Exocyst complex component (Os01g0351300) in Oryza sativa

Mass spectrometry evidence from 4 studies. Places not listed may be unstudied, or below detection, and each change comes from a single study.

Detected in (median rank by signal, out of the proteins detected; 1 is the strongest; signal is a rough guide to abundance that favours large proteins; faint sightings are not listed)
• leaf: rank 2500 of 7500 (3 studies, 2400 to 2800)
• seed: rank 2500 of 6000 (1 study)

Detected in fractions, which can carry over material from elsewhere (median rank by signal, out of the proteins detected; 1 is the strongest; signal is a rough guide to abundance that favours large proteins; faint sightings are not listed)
• leaf sheath, plasma membrane: rank 300 of 1900 (1 study)
• etiolated seedling, plasma membrane: rank 360 of 1500 (1 study)
• leaf, plasma membrane: rank 450 of 2000 (1 study)